# Caenorhabditis elegans BOS complex subunit TMEM147 (CELE_ZK418.5)

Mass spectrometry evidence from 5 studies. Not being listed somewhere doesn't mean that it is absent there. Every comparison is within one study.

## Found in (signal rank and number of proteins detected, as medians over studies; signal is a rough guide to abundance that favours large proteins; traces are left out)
* larva: no. 2200 of 3300 (1 study)
* whole animal: no. 3300 of 6000 (1 study)

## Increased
* whole adult C. elegans worms; day 5 vs day 1 of adulthood, wild type: 2.4-fold (n=4)
* whole adult Caenorhabditis elegans worms fed E. coli HT115; tif-1A RNAi vs control RNAi at adult day 12: 2.7-fold (n=5)

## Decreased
* whole L1 larvae of Caenorhabditis elegans (wild type N2); UV-B (60 mJ/cm2, 6 h) vs mock treatment: 2.6-fold (n=5)
* whole L1 larvae of Caenorhabditis elegans lin-52(n771) mutants; UV-B (60 mJ/cm2, 6 h) vs mock treatment: 8.4-fold (n=5)
* whole adult Caenorhabditis elegans worms fed E. coli HT115; ncl-1 RNAi vs control RNAi at adult day 2: 1.6-fold (n=5)
* whole adult Caenorhabditis elegans worms fed E. coli HT115; adult day 12 vs adult day 2, both control RNAi: 7.3-fold (n=5)